**PE 17:0_18:0**

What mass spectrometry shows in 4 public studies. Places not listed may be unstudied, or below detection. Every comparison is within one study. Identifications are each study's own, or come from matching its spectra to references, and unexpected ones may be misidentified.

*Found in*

Abram cells (Canis lupus familiaris) | 1 study
Angus cells (Canis lupus familiaris) | 1 study
Bliley cells (Canis lupus familiaris) | 1 study
C2 cells (Canis lupus familiaris) | 1 study
CMT12 cells (Canis lupus familiaris) | 1 study
CMT27 cells (Canis lupus familiaris) | 1 study
CTAC cells (Canis lupus familiaris) | 1 study
Cindy-HSA cells (Canis lupus familiaris) | 1 study
D17 cells (Canis lupus familiaris) | 1 study
DH82 cells (Canis lupus familiaris) | 1 study
Den-HSA cells (Canis lupus familiaris) | 1 study
Jones cells (Canis lupus familiaris) | 1 study
Kinsey cells (Canis lupus familiaris) | 1 study
Moresco cells (Canis lupus familiaris) | 1 study
Nike cells (Canis lupus familiaris) | 1 study
OS24 cells (Canis lupus familiaris) | 1 study
OSA8 cells (Canis lupus familiaris) | 1 study
SB cells (Canis lupus familiaris) | 1 study
STSA-1 cells (Canis lupus familiaris) | 1 study
Tyler1 cells (Canis lupus familiaris) | 1 study
Yamane cells (Canis lupus familiaris) | 1 study
skeletal muscle (Danio rerio) | 1 study
whole body (Haemonchus contortus) | 1 study
MIA PaCa-2 cells (Homo sapiens) | 1 study